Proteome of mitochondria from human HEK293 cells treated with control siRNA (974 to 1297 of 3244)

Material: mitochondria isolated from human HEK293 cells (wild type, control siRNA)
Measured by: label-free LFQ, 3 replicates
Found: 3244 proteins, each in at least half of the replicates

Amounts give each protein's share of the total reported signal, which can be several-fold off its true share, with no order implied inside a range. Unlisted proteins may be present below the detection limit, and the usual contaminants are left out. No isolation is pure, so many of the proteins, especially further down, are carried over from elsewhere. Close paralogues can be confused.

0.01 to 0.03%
AAAS, Aladin
AARS1, Alanine--tRNA ligase, cytoplasmic
ABCC4, ATP-binding cassette sub-family C member 4
ABCE1, ATP-binding cassette sub-family E member 1
ABHD11, sn-1-specific diacylglycerol lipase ABHD11
ABI1, Abl interactor 1
ACOX1, Peroxisomal acyl-coenzyme A oxidase 1
ACSF2, Medium-chain acyl-CoA ligase ACSF2, mitochondrial
ACSF3, Malonate--CoA ligase ACSF3, mitochondrial
ADAM10, Disintegrin and metalloproteinase domain-containing protein 10
ADPGK, ADP-dependent glucokinase
ADSL, Adenylosuccinate lyase
AHCY, Adenosylhomocysteinase
AKAP12, A-kinase anchor protein 12
ALG5, Dolichyl-phosphate beta-glucosyltransferase
ALYREF, THO complex subunit 4
ARF3/ARF1, ADP-ribosylation factor 3
ARF6, ADP-ribosylation factor 6
ARMCX3, Armadillo repeat-containing X-linked protein 3
ASPH, Aspartyl/asparaginyl beta-hydroxylase
ATIC, Bifunctional purine biosynthesis protein ATIC
ATL2, Atlastin-2
ATP13A1, Endoplasmic reticulum transmembrane helix translocase
ATP5MJ, ATP synthase F(0) complex subunit j, mitochondrial
ATP6V0A1, V-type proton ATPase 116 kDa subunit a 1
ATP6V0D1, V-type proton ATPase subunit d 1
ATP6V1E1, V-type proton ATPase subunit E 1
ATP6V1H, V-type proton ATPase subunit H
B4GAT1, Beta-1,4-glucuronyltransferase 1
BAX, Apoptosis regulator BAX
BCKDK, Branched-chain alpha-ketoacid dehydrogenase kinase
BICD2, Protein bicaudal D homolog 2
BRI3BP, BRI3-binding protein
CAD, Multifunctional protein CAD
CAND1, Cullin-associated NEDD8-dissociated protein 1
CAP1, Adenylyl cyclase-associated protein 1
CAPZB, F-actin-capping protein subunit beta
CAV1, Caveolin-1
CBR1, Carbonyl reductase [NADPH] 1
CD59, CD59 glycoprotein
CD9, CD9 antigen
CDK5RAP1, Mitochondrial tRNA methylthiotransferase CDK5RAP1
CHCHD1, Small ribosomal subunit protein mS37
CHCHD5, Coiled-coil-helix-coiled-coil-helix domain-containing protein 5
CHID1, Chitinase domain-containing protein 1
CKAP5, Cytoskeleton-associated protein 5
CLCC1, Chloride channel CLIC-like protein 1
CLIC4, Chloride intracellular channel protein 4
CLINT1, Clathrin interactor 1
CLPTM1L, Lipid scramblase CLPTM1L
CNN3, Calponin-3
COQ3, Ubiquinone biosynthesis O-methyltransferase, mitochondrial
COQ7, NADPH-dependent 3-demethoxyubiquinone 3-hydroxylase, mitochondrial
CORO1C, Coronin-1C
COX7A2L, Cytochrome c oxidase subunit 7A2-like, mitochondrial
CROCC, Rootletin
CSNK2A1/CSNK2A3, Casein kinase II subunit alpha
CTTN, Src substrate cortactin
CYP51A1, Lanosterol 14-alpha demethylase
DBN1, Drebrin
DHCR24, Delta(24)-sterol reductase
DNAJC19, Mitochondrial import inner membrane translocase subunit TIM14
DNM2, Dynamin-2
DPM1, Dolichol-phosphate mannosyltransferase subunit 1
DPYSL2, Dihydropyrimidinase-related protein 2
DUT, Deoxyuridine 5'-triphosphate nucleotidohydrolase, mitochondrial
ECHDC1, Ethylmalonyl-CoA decarboxylase
EDC4, Enhancer of mRNA-decapping protein 4
EIF1, Eukaryotic translation initiation factor 1
EIF3B, Eukaryotic translation initiation factor 3 subunit B
EIF3I, Eukaryotic translation initiation factor 3 subunit I
EMC3, ER membrane protein complex subunit 3
EMC8, ER membrane protein complex subunit 8
ENPP1, Ectonucleotide pyrophosphatase/phosphodiesterase family member 1
EPHA2, Ephrin type-A receptor 2
ERBIN, Erbin
ESYT2, Extended synaptotagmin-2
ETF1, Eukaryotic peptide chain release factor subunit 1
FAM210B, Protein FAM210B, mitochondrial
FARP1, FERM, ARHGEF and pleckstrin domain-containing protein 1
FHL1, Four and a half LIM domains protein 1
FIS1, Mitochondrial fission 1 protein
FKBP11, Peptidyl-prolyl cis-trans isomerase FKBP11
FKBP1A, Peptidyl-prolyl cis-trans isomerase FKBP1A
FKBP3, Peptidyl-prolyl cis-trans isomerase FKBP3
FMC1/LUC7L2, Protein FMC1 homolog
FOXRED1, FAD-dependent oxidoreductase domain-containing protein 1
FUBP3, Far upstream element-binding protein 3
FUS, RNA-binding protein FUS
GATB, Glutamyl-tRNA(Gln) amidotransferase subunit B, mitochondrial
GATC, Glutamyl-tRNA(Gln) amidotransferase subunit C, mitochondrial
GNA13, Guanine nucleotide-binding protein subunit alpha-13
GOLIM4, Golgi integral membrane protein 4
GOLM1, Golgi membrane protein 1
GPX1, Glutathione peroxidase 1
GRAMD1A, Protein Aster-A
GRHPR, Glyoxylate reductase/hydroxypyruvate reductase
GUK1, Guanylate kinase
HACL1, 2-hydroxyacyl-CoA lyase 1
HDHD3, Haloacid dehalogenase-like hydrolase domain-containing protein 3
HMGB2, High mobility group protein B2
HNRNPA0, Heterogeneous nuclear ribonucleoprotein A0
HNRNPAB, Heterogeneous nuclear ribonucleoprotein A/B
HPRT1, Hypoxanthine-guanine phosphoribosyltransferase
HSCB, Iron-sulfur cluster co-chaperone protein HscB
HSPA4, Heat shock 70 kDa protein 4
IGF2R, Cation-independent mannose-6-phosphate receptor
ILF2, Interleukin enhancer-binding factor 2
ILVBL, 2-hydroxyacyl-CoA lyase 2
ISCU, Iron-sulfur cluster assembly enzyme ISCU
KYAT3, Kynurenine--oxoglutarate transaminase 3
L2HGDH, L-2-hydroxyglutarate dehydrogenase, mitochondrial
LIMA1, LIM domain and actin-binding protein 1
LSR, Lipolysis-stimulated lipoprotein receptor
M6PR, Cation-dependent mannose-6-phosphate receptor
MAOA, Amine oxidase [flavin-containing] A
MAVS, Mitochondrial antiviral-signaling protein
MCU, Calcium uniporter protein, mitochondrial
MESD, LRP chaperone MESD
MFF, Mitochondrial fission factor
MRPL14, Large ribosomal subunit protein uL14m
MRPL18, Large ribosomal subunit protein uL18m
MRPL2, Large ribosomal subunit protein uL2m
MRPL20, Large ribosomal subunit protein bL20m
MRPL35, Large ribosomal subunit protein bL35m
MRPL55, Large ribosomal subunit protein mL55
MRPL57, Large ribosomal subunit protein mL63
MRPS15, Small ribosomal subunit protein uS15m
MRPS21, Small ribosomal subunit protein bS21m
MT-ND1, NADH-ubiquinone oxidoreductase chain 1
MT-ND5, NADH-ubiquinone oxidoreductase chain 5
MTRF1L, Peptide chain release factor 1-like, mitochondrial
MYO6, Unconventional myosin-VI
NACA, Nascent polypeptide-associated complex subunit alpha
NAPA, Alpha-soluble NSF attachment protein
NCL, Nucleolin
NCLN, BOS complex subunit NCLN
NCSTN, Nicastrin
NDUFA11, NADH dehydrogenase [ubiquinone] 1 alpha subcomplex subunit 11
NDUFA2, NADH dehydrogenase [ubiquinone] 1 alpha subcomplex subunit 2
NDUFB1, NADH dehydrogenase [ubiquinone] 1 beta subcomplex subunit 1
NDUFB4, NADH dehydrogenase [ubiquinone] 1 beta subcomplex subunit 4
NDUFC1, NADH dehydrogenase [ubiquinone] 1 subunit C1, mitochondrial
NECTIN2, Nectin-2
NFXL1, NF-X1-type zinc finger protein NFXL1
NHERF2, Na(+)/H(+) exchange regulatory cofactor NHE-RF2
NID1, Nidogen-1
NPTN, Neuroplastin
NSUN4, 5-cytosine rRNA methyltransferase NSUN4
NT5DC3, 5'-nucleotidase domain-containing protein 3
NTPCR, Cancer-related nucleoside-triphosphatase
NUBPL, Iron-sulfur cluster transfer protein NUBPL
NUDC, Nuclear migration protein nudC
NUP214, Nuclear pore complex protein Nup214
NUP88, Nuclear pore complex protein Nup88
NUP98, Nuclear pore complex protein Nup98-Nup96
OSBP, Oxysterol-binding protein 1
PDF, Peptide deformylase, mitochondrial
PDK1, [Pyruvate dehydrogenase (acetyl-transferring)] kinase isozyme 1, mitochondrial
PDK3, [Pyruvate dehydrogenase (acetyl-transferring)] kinase isozyme 3, mitochondrial
PDPR, Pyruvate dehydrogenase phosphatase regulatory subunit, mitochondrial
PGRMC2, Membrane-associated progesterone receptor component 2
PI4K2A, Phosphatidylinositol 4-kinase type 2-alpha
PICALM, Phosphatidylinositol-binding clathrin assembly protein
PKP2, Plakophilin-2
PLOD3, Multifunctional procollagen lysine hydroxylase and glycosyltransferase LH3
POGLUT2, Protein O-glucosyltransferase 2
POGLUT3, Protein O-glucosyltransferase 3
PON2, Serum paraoxonase/arylesterase 2
PPOX, Protoporphyrinogen oxidase
PREB, Guanine nucleotide-exchange factor SEC12
PSMA5, Proteasome subunit alpha type-5
PTCD1, Pentatricopeptide repeat-containing protein 1, mitochondrial
PTGFRN, Prostaglandin F2 receptor negative regulator
PTPN13, Tyrosine-protein phosphatase non-receptor type 13
PTPRF, Receptor-type tyrosine-protein phosphatase F
PTRH2, Peptidyl-tRNA hydrolase 2, mitochondrial
QARS1, Glutamine--tRNA ligase
QRSL1, Glutamyl-tRNA(Gln) amidotransferase subunit A, mitochondrial
RAB18, Ras-related protein Rab-18
RAB1A, Ras-related protein Rab-1A
RAB6A, Ras-related protein Rab-6A
RAB9A, Ras-related protein Rab-9A
RAD50, DNA repair protein RAD50
RAI14, Ankycorbin
RAP2C, Ras-related protein Rap-2c
RARS1, Arginine--tRNA ligase, cytoplasmic
RBBP4, Histone-binding protein RBBP4
RCC1, Regulator of chromosome condensation
RDH11, Retinol dehydrogenase 11
RDH13, Retinol dehydrogenase 13
REEP5, Receptor expression-enhancing protein 5
RHOG, Rho-related GTP-binding protein RhoG
RHOT1, Mitochondrial Rho GTPase 1
RMDN1, Regulator of microtubule dynamics protein 1
RNASET2, Ribonuclease T2
RPL13A/RPL13AP3, Large ribosomal subunit protein uL13
RPL21, Large ribosomal subunit protein eL21
RPL26/RPL26L1, Large ribosomal subunit protein uL24
RPL29, Large ribosomal subunit protein eL29
RPL32, Large ribosomal subunit protein eL32
RPS10, Small ribosomal subunit protein eS10
RPS13, Small ribosomal subunit protein uS15
RPS21, Small ribosomal subunit protein eS21
RPS25, Small ribosomal subunit protein eS25
RPS5, Small ribosomal subunit protein uS7
RPS6, Small ribosomal subunit protein eS6
RTN4IP1, NAD(P)H oxidoreductase RTN4IP1, mitochondrial
RUVBL2, RuvB-like 2
SARM1, NAD(+) hydrolase SARM1
SDHAF3, Succinate dehydrogenase assembly factor 3, mitochondrial
SEC23B, Protein transport protein Sec23B
SET/SETSIP, Protein SET
SFXN4, Sideroflexin-4
SGSH, N-sulphoglucosamine sulphohydrolase
SIGMAR1, Sigma non-opioid intracellular receptor 1
SLC25A19, Mitochondrial thiamine pyrophosphate carrier
SLC25A22, Mitochondrial glutamate carrier 1
SLC4A7, Sodium bicarbonate cotransporter 3
SLIT2, Slit homolog 2 protein
SLK, STE20-like serine/threonine-protein kinase
SMC3, Structural maintenance of chromosomes protein 3
SPTLC1, Serine palmitoyltransferase 1
STIP1, Stress-induced-phosphoprotein 1
STK26, Serine/threonine-protein kinase 26
STRAP, Serine-threonine kinase receptor-associated protein
STT3B, Dolichyl-diphosphooligosaccharide--protein glycosyltransferase subunit STT3B
STUB1, E3 ubiquitin-protein ligase CHIP
STX12, Syntaxin-12
SUB1, Activated RNA polymerase II transcriptional coactivator p15
SYNJ2BP, Synaptojanin-2-binding protein
TAOK1, Serine/threonine-protein kinase TAO1
TBC1D10B, TBC1 domain family member 10B
TDRKH, Tudor and KH domain-containing protein
THEM4, Acyl-coenzyme A thioesterase THEM4
TIMM17A, Mitochondrial import inner membrane translocase subunit Tim17-A
TIMM23/TIMM23B, Mitochondrial import inner membrane translocase subunit Tim23
TM9SF4, Transmembrane 9 superfamily member 4
TMED4, Transmembrane emp24 domain-containing protein 4
TMED5, Transmembrane emp24 domain-containing protein 5
TMED9, Transmembrane emp24 domain-containing protein 9
TMEM126A, Transmembrane protein 126A
TMEM30A, Cell cycle control protein 50A
TMTC3, Protein O-mannosyl-transferase TMTC3
TNFRSF10B, Tumor necrosis factor receptor superfamily member 10B
TRIAP1, TP53-regulated inhibitor of apoptosis 1
TRMU, Mitochondrial tRNA-specific 2-thiouridylase 1
TSPAN3, Tetraspanin-3
TUBA1C, Tubulin alpha-1C chain
TWNK, Twinkle mtDNA helicase
TXN, Thioredoxin
UBE2M, NEDD8-conjugating enzyme Ubc12
UGGT1, UDP-glucose:glycoprotein glucosyltransferase 1
UQCR10, Cytochrome b-c1 complex subunit 9
USP9X, Ubiquitin carboxyl-terminal hydrolase 9X
VARS1, Valine--tRNA ligase
VMP1, Vacuole membrane protein 1
VPS35, Vacuolar protein sorting-associated protein 35
WDR1, WD repeat-containing protein 1
ZNF766, Zinc finger protein 766

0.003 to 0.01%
ACBD5, Acyl-CoA-binding domain-containing protein 5
ACTR2, Actin-related protein 2
ADD1, Alpha-adducin
CD276, CD276 antigen
CDK5RAP3, CDK5 regulatory subunit-associated protein 3
CERS2, Ceramide synthase 2
CHORDC1, Cysteine and histidine-rich domain-containing protein 1
COA1, Cytochrome c oxidase assembly factor 1 homolog
CTTNBP2NL, CTTNBP2 N-terminal-like protein
DDX1, ATP-dependent RNA helicase DDX1
DDX17, Probable ATP-dependent RNA helicase DDX17
DEGS1, Sphingolipid delta(4)-desaturase DES1
DHCR7, 7-dehydrocholesterol reductase
EIF3A, Eukaryotic translation initiation factor 3 subunit A
EMC7, Endoplasmic reticulum membrane protein complex subunit 7
EPPK1, Epiplakin
ERMP1, Endoplasmic reticulum metallopeptidase 1
FAHD2A, Oxaloacetate tautomerase FAHD2A, mitochondrial
FDX1, Adrenodoxin, mitochondrial
FERMT2, Fermitin family homolog 2
FUCA2, Plasma alpha-L-fucosidase
GNAI3, Guanine nucleotide-binding protein G(i) subunit alpha-3
GOLGA5, Golgin subfamily A member 5
GTF2I, General transcription factor II-I
GTPBP6, Putative GTP-binding protein 6
HINT1, Adenosine 5'-monophosphoramidase HINT1
HNRNPDL, Heterogeneous nuclear ribonucleoprotein D-like
HNRNPF, Heterogeneous nuclear ribonucleoprotein F
HSPH1, Heat shock protein 105 kDa
JPT2, Jupiter microtubule associated homolog 2
KIAA2013, Uncharacterized protein KIAA2013
LACTB2, Endoribonuclease LACTB2
LEMD2, LEM domain-containing protein 2
LYN, Tyrosine-protein kinase Lyn
MANBA, Beta-mannosidase
MAPRE1, Microtubule-associated protein RP/EB family member 1
MARCHF5, E3 ubiquitin-protein ligase MARCHF5
MPRIP, Myosin phosphatase Rho-interacting protein
MRPS11, Small ribosomal subunit protein uS11m
MTO1, 5-taurinomethyluridine-[tRNA] synthase subunit MTO1, mitochondrial
OPA3, Optic atrophy 3 protein
PLEC, Plectin
PREPL, Prolyl endopeptidase-like
RAE1, mRNA export factor RAE1
RPL36, Large ribosomal subunit protein eL36
RPUSD3, Mitochondrial mRNA pseudouridine synthase RPUSD3
SEC11A, Signal peptidase complex catalytic subunit SEC11A
SEPTIN9, Septin-9
SLC2A1, Solute carrier family 2, facilitated glucose transporter member 1
SLC39A14, Metal cation symporter ZIP14
SMC1A, Structural maintenance of chromosomes protein 1A
SNRPC, U1 small nuclear ribonucleoprotein C
STX4, Syntaxin-4
TBL2, Transducin beta-like protein 2
TEX264, Testis-expressed protein 264
TFB2M, Dimethyladenosine transferase 2, mitochondrial
THEM6, Protein THEM6
TMT1A, Thiol S-methyltransferase TMT1A
TOP1, DNA topoisomerase 1
TPM4, Tropomyosin alpha-4 chain
TRIM28, Transcription intermediary factor 1-beta
TSPAN6, Tetraspanin-6
UQCC6, Ubiquinol-cytochrome c reductase complex assembly factor 6
YWHAH, 14-3-3 protein eta